## XP_013846116.1 nucleophosmin, Sus scrofa

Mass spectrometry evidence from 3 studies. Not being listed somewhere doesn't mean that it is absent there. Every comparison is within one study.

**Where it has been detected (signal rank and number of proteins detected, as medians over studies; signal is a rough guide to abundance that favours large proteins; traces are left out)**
- muscle satellite cells	rank 49 of 2700 (1 study)
- skeletal muscle (upper arm)	rank 300 of 1600 (1 study)
- skeletal muscle (thigh)	rank 320 of 1700 (1 study)
- skeletal muscle	rank 380 of 1800 (2 studies)
- heart	rank 440 of 1700 (1 study)
- triceps brachii muscle	rank 630 of 950 (1 study)

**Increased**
- DMD exon 52 deletion vs wild type, younger than 1 week — skeletal muscle of domestic pigs — 2.7-fold (n=4)